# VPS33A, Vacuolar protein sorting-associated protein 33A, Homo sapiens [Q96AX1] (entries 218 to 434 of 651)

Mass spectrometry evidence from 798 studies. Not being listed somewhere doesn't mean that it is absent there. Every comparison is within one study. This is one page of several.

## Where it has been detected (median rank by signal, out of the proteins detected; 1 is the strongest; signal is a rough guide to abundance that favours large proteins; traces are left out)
Ewing sarcoma cells — #2800 of 7300 (1 study)
THP-1 macrophages — #2400 of 5600 (4 studies, 1500 to 3000)
SaOS-2 cells — #2700 of 7000 (1 study)
trophectoderm-like cells — #3000 of 8600 (1 study)
memory T cells — #2400 of 5500 (1 study)
N/TERT keratinocytes — #2200 of 4700 (1 study)
pancreatic duct-like organoids — #2300 of 5200 (2 studies, 2200 to 2400)
naive T cells — #2400 of 5400 (1 study)
MDA-MB-415 cells — #2100 of 4000 (1 study)
hippocampus — #2300 of 5000 (2 studies, 2100 to 2500)
MFM223 and MDA-MB-231 cells — #2700 of 6900 (1 study)
temporal cortex — #2300 of 4800 (2 studies, 2000 to 2600)
entorhinal cortex — #2300 of 4800 (1 study)
Caco-2 cells — #2400 of 5200 (5 studies, 1600 to 3200)
left atrial appendage — #1500 of 2200 (1 study)
HMy2.C1R cells — #2900 of 7700 (1 study)
liver endothelial cells — #3000 of 8400 (1 study)
VCaP cells — #2800 of 7100 (1 study)
PNT1A cells — #2400 of 5300 (1 study)
induced pluripotent stem cells — #2900 of 7700 (14 studies, middle half 2500 to 3300)
MO3.13 cells — #1800 of 3200 (1 study)
intestinal epithelial cell monolayers — #2400 of 5500 (1 study)
limbal epithelial stem cells — #2100 of 4100 (1 study)
neuroepithelial stem cells — #1900 of 3200 (1 study)
MAST109 cells — #3100 of 8700 (1 study)
A-498 cells — #2900 of 7400 (1 study)
liver metastasis — #2800 of 7000 (1 study)
NB1 cells — #3000 of 8300 (2 studies, 2700 to 3400)
PL-21 cells — #2500 of 5700 (1 study)
myospheres — #1700 of 2500 (1 study)
NB4 cells — #2300 of 4900 (2 studies, 1900 to 2700)
platelets — #2000 of 3500 (4 studies, 1400 to 2100)
colon goblet cells — #2700 of 6800 (1 study)
brain endothelial cells — #3100 of 8500 (1 study)
SH-SY5Y cells — #2900 of 7500 (11 studies, middle half 2500 to 3100)
iPSC-derived podocytes — #2000 of 3400 (1 study)
aortic endothelial cells — #3100 of 8600 (1 study)
MCF-7 cells — #2800 of 7000 (16 studies, middle half 2600 to 3100)
LS180 cells — #3500 of 11000 (1 study)
CD34+ hematopoietic stem/progenitor cells — #2800 of 7000 (1 study)
SK-N-BE(2) cells — #2800 of 6800 (2 studies, 2600 to 3000)
Huh7 cells (Homo sapiens with SARS coronavirus) — #2700 of 6500 (1 study)
pluripotent stem cell-derived neurons — #2200 of 4100 (1 study)
cerebral organoids — #2800 of 6800 (5 studies, 1300 to 3200)
double-positive cells — #2600 of 5800 (1 study)
K029A cells — #2800 of 6600 (1 study)
cerebellum — #2000 of 3600 (2 studies, 1800 to 2200)
meibomian gland carcinoma cells — #2100 of 3800 (1 study)
OCI-AML3 cells — #2400 of 5200 (2 studies, 2300 to 2600)
colon organoids — #2900 of 7500 (1 study)
pelvis — #2500 of 5400 (1 study)
OCI-AML5 cells — #2600 of 5900 (1 study)
H1299 cells — #3000 of 7500 (2 studies, 2800 to 3100)
bronchial epithelial cells — #2500 of 5500 (1 study)
UPMD2 cells — #1900 of 3200 (1 study)
dermal fibroblasts — #2600 of 5800 (7 studies, 1600 to 4000)
giant cell tumor of bone cells — #2900 of 7000 (1 study)
meninges — #1900 of 3100 (1 study)
pancreatic islets — #2900 of 6900 (1 study)
THP-1 macrophages (Homo sapiens with Vaccinia virus) — #2900 of 7200 (1 study)
lung adenocarcinoma cells — #2900 of 7100 (2 studies, 2400 to 3400)
astrocytes — #2400 of 4800 (2 studies, 2200 to 2500)
RKO cells — #2900 of 7000 (5 studies, 1900 to 3700)
neurons — #2600 of 5800 (1 study)
craniopharyngioma — #2100 of 3600 (1 study)
DLD-1 cells — #3300 of 8900 (3 studies, 3100 to 3500)
ML-2 cells — #2700 of 5800 (1 study)
sperm — #2900 of 6800 (2 studies, 2100 to 3600)
keratinocytes — #2300 of 4300 (3 studies, 2200 to 2400)
ME-1 cells — #2700 of 5800 (1 study)
PSN1 cells — #3300 of 8900 (1 study)
EOL-1 cells — #2700 of 5900 (1 study)
subcutaneous adipose tissue — #2200 of 3900 (1 study)
RC-K8 cells — #3100 of 7800 (1 study)
HAP1 cells — #3000 of 7100 (9 studies, middle half 2700 to 3500)
coronary artery smooth muscle cells — #2100 of 3400 (1 study)
peripheral blood leukocytes — #2300 of 4100 (1 study)
Merkel cell carcinoma xenograft tumor (Homo sapiens with Mus musculus) — #3700 of 11000 (1 study)
neural stem cells — #3200 of 8400 (2 studies, 3100 to 3400)
LM2 cells — #3000 of 7400 (1 study)
T24 cells — #3100 of 7700 (2 studies, 2700 to 3600)
Mono-Mac-6 cells — #2700 of 6000 (1 study)
SW480 cells — #3100 of 7400 (6 studies, 2100 to 3700)
MM6 cells — #2700 of 5900 (1 study)
Mast97 cells — #3300 of 8700 (1 study)
neural progenitor cells — #3100 of 7300 (3 studies, 2800 to 3300)
Caco-2 cells (Homo sapiens with Severe acute respiratory syndrome coronavirus 2) — #2600 of 5200 (3 studies, 1500 to 3200)
brain microvascular endothelial cells — #2500 of 4900 (5 studies, 2100 to 2900)
Flp-In 293 cells — #3200 of 7700 (1 study)
osteosarcoma cells — #3000 of 7100 (1 study)
SW1463 cells — #3300 of 8600 (1 study)
lung — #3100 of 7300 (4 studies, 2300 to 5200)
MDA-MB-231 cells — #2800 of 5900 (19 studies, middle half 2500 to 3000)
293T cells — #3100 of 7600 (1 study)
bronchial epithelial cells (Homo sapiens with Severe acute respiratory syndrome-related coronavirus) — #2700 of 5400 (1 study)
EA.hy926 cells — #3200 of 7900 (2 studies, 3200 to 3300)
induced hepatocytes — #2800 of 5900 (1 study)
MM.1S cells — #2800 of 5900 (7 studies, 2400 to 3700)
A549 cells (Homo sapiens with Influenza A virus) — #3400 of 8600 (3 studies, 3200 to 4600)
LGG275 astrocytoma cells — #2700 of 5300 (1 study)
pancreas — #2900 of 6200 (3 studies, 1600 to 3000)
enteroids — #2900 of 6300 (1 study)
ARPE-19 cells — #3000 of 6600 (2 studies, 2800 to 3100)
embryonic stem cells — #3100 of 7200 (5 studies, 2600 to 4000)
HCT-15 cells — #2700 of 5400 (1 study)
T cells — #2600 of 5100 (3 studies, 2400 to 3200)
SIG-M5 cells — #2800 of 5800 (1 study)
prostate cancer cells — #3600 of 9600 (1 study)
LUHMES cells — #2500 of 4700 (2 studies, 2500 to 2600)
lung microvascular endothelial cells — #2500 of 4600 (1 study)
endothelial colony forming cells — #3400 of 8300 (1 study)
naive pluripotent stem cells — #2400 of 4300 (1 study)
BT-474 cells — #2800 of 5800 (4 studies, 2200 to 3200)
293T cells (Homo sapiens with Severe acute respiratory syndrome coronavirus 2) — #3200 of 7600 (1 study)
HEK293T cells — #3000 of 6400 (26 studies, middle half 2500 to 3300)
Purkinje cells — #2200 of 3400 (1 study)
vertebra — #2800 of 5700 (1 study)
HUVEC — #3000 of 6500 (5 studies, 1900 to 3900)
THP-1 cells — #2900 of 6000 (11 studies, middle half 2400 to 3100)
MDA-MB-231-LM2 cells — #2800 of 5600 (1 study)
KCNR cells — #3500 of 8700 (1 study)
U251 cells — #3000 of 6600 (2 studies, 2800 to 3300)
A549 cells (Homo sapiens with Simian adenovirus Y25 with Severe acute respiratory syndrome coronavirus 2) — #3000 of 6400 (1 study)
interventricular septum — #2800 of 5400 (1 study)
SK-OV-3 cells — #2600 of 4800 (1 study)
bronchial epithelial cells (Homo sapiens with Severe acute respiratory syndrome coronavirus 2) — #2700 of 5400 (1 study)
N/TERT-1 keratinocytes — #3100 of 6900 (1 study)
Jurkat cells — #3100 of 6800 (11 studies, middle half 2500 to 3300)
macrophages — #2300 of 3600 (2 studies, 1900 to 2600)
A375 cells — #3000 of 6200 (10 studies, middle half 2300 to 3300)
adipose tissue mast cells — #2000 of 3000 (1 study)
granulosa cells — #2700 of 5200 (2 studies, 2200 to 3200)
SCaBER cells — #2800 of 5400 (1 study)
exocrine pancreas parenchyma — #2900 of 5900 (1 study)
low-density neutrophils — #2100 of 3200 (1 study)
UT-7 cells — #2900 of 5900 (1 study)
skeletal muscle myotubes — #2200 of 3400 (2 studies, 2000 to 2400)
OVCAR-3 cells — #3500 of 8700 (2 studies, 2900 to 4100)
KG-1 cells — #2900 of 6000 (1 study)
tear fluid — #2100 of 3200 (2 studies, 2000 to 2200)
Panc 10.05 cells — #2800 of 5500 (1 study)
UM-UC-3 cells — #2100 of 3100 (1 study)
KMS-34 cells — #2600 of 4700 (1 study)
PLB-985 cells — #2900 of 5900 (1 study)
internal thoracic artery endothelial cells — #2100 of 3000 (1 study)
liver — #2700 of 5100 (7 studies, 2300 to 4300)
embryoid bodies — #3200 of 7200 (1 study)
QBI-293 cells — #3200 of 7000 (1 study)
KM12C cells — #3100 of 6800 (1 study)
3D bone model — #2200 of 3300 (1 study)
T-REx-293 cells — #3200 of 7100 (2 studies, 3000 to 3400)
BT-20 cells — #3000 of 6000 (2 studies, 2700 to 3200)
cholangiocytes — #3300 of 7500 (1 study)
myocardium — #3000 of 6000 (1 study)
myoblasts — #2200 of 3400 (1 study)
HEK293 cells — #3200 of 7100 (29 studies, middle half 2600 to 3900)
low-grade serous ovarian carcinoma cell lines — #2800 of 5500 (1 study)
AC16 cells — #3100 of 6500 (2 studies, 2800 to 3400)
A2780 cells — #3400 of 7600 (2 studies, 2900 to 3800)
heart left ventricle — #3200 of 6800 (2 studies, 2900 to 3500)
ovarian tumor — #3300 of 7300 (3 studies, 3100 to 4000)
SET-2 cells — #3000 of 5900 (1 study)
esophagus — #3000 of 5900 (2 studies, 2600 to 3400)
A549 cells — #3300 of 7100 (20 studies, middle half 2900 to 3800)
astrocytes (Homo sapiens with Severe acute respiratory syndrome coronavirus 2) — #2900 of 5600 (1 study)
iPS cells — #3300 of 7100 (2 studies, 2500 to 4100)
SW1990 cells — #3300 of 7000 (1 study)
transplanted colon organoids — #2700 of 4700 (1 study)
OCI-AML2 cells — #2800 of 5200 (2 studies, 2700 to 2900)
MOLM-13 cells — #3000 of 5800 (3 studies, 2500 to 3100)
JHOC-5 cells — #3200 of 6900 (2 studies, 3000 to 3500)
coronary artery endothelial cells — #2700 of 4800 (2 studies, 2300 to 3200)
LPS141 cells — #3600 of 8200 (1 study)
LOUCY cells — #2400 of 3600 (1 study)
Ishikawa cells — #3300 of 6800 (1 study)
luminal progenitor cells — #3000 of 5800 (1 study)
thoracic aorta — #3300 of 6800 (1 study)
COR-L24 cells — #3700 of 8500 (1 study)
trophoblast stem cells — #2900 of 5200 (2 studies, 2000 to 3700)
KM12 cells — #3300 of 6700 (1 study)
HCT116 cells — #3300 of 6700 (15 studies, middle half 2900 to 3900)
diffuse intrinsic pontine glioma cells — #2500 of 4100 (1 study)
A549-ACE2 cells — #2900 of 5400 (2 studies, 2500 to 3300)
head and neck squamous cell carcinoma tumor — #3800 of 9200 (1 study)
iPSC-derived midbrain dopaminergic neurons — #3300 of 6800 (2 studies, 2900 to 3600)
A549-ACE2 cells (Homo sapiens with Severe acute respiratory syndrome coronavirus 2) — #2900 of 5400 (2 studies, 2700 to 3200)
paraganglioma — #2300 of 3500 (1 study)
hippocampal graft (Homo sapiens with Mus musculus) — #3500 of 7600 (1 study)
SD-1 cells — #3000 of 5700 (1 study)
Panc-1 cells — #3300 of 6600 (5 studies, 2300 to 3800)
iPSC-derived cardiac cells — #3300 of 6800 (1 study)
ileum — #2400 of 3500 (1 study)
NCI-H1975 cells — #3600 of 7900 (1 study)
SKM-1 cells — #3100 of 6000 (1 study)
Huh7 cells (Homo sapiens with Severe acute respiratory syndrome coronavirus 2) — #3500 of 7600 (1 study)
hematopoietic stem cells — #2400 of 3500 (1 study)
pancreatic stellate cells — #2600 of 4200 (1 study)
colon mucosa — #2800 of 4900 (1 study)
lung tumor — #2800 of 4700 (1 study)
A549 cells (Homo sapiens with Influenza B virus) — #3000 of 5300 (1 study)
HFF-1 cells — #3400 of 7200 (2 studies, 3200 to 3600)
SK-MEL-147 cells — #3600 of 8000 (1 study)
HEL92.1.7 cells — #3100 of 5800 (1 study)
premotor cortex — #2500 of 3700 (1 study)
PeTa cells — #2500 of 3700 (1 study)
HT-1080 cells — #2900 of 5000 (5 studies, 1800 to 3200)
CCRF-CEM cells — #2500 of 3600 (1 study)
Hep3B2.1-7 cells — #3300 of 6600 (1 study)
MCF10A cells — #3500 of 7200 (5 studies, 2900 to 4300)
CD4+CCR6+ T cells — #2900 of 5000 (1 study)
substantia nigra — #2900 of 5000 (2 studies)
A673 cells — #3200 of 5900 (2 studies, 2500 to 3800)
SW620 cells — #3400 of 6800 (3 studies, 3000 to 3500)
telencephalic organoids — #3200 of 5900 (1 study)
BLM cells — #3600 of 7700 (1 study)
dental pulp stem cells — #2700 of 4400 (1 study)
OPM-2 cells — #3700 of 8100 (1 study)